== Chlorocebus sabaeus SPTBN1 – Spectrin beta chain [A0A0D9RN38] ==

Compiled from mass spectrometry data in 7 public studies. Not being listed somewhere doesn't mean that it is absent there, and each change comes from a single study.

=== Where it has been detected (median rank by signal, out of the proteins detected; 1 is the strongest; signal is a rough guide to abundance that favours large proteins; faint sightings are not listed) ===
- Vero E6 cells — no. 47 of 5100 (2 studies, 35 to 59)
- Vero E6 cells (Chlorocebus sabaeus with Severe acute respiratory syndrome coronavirus 2) — no. 110 of 2900 (6 studies, 36 to 290)
- COS-7 cells — no. 580 of 7900 (1 study)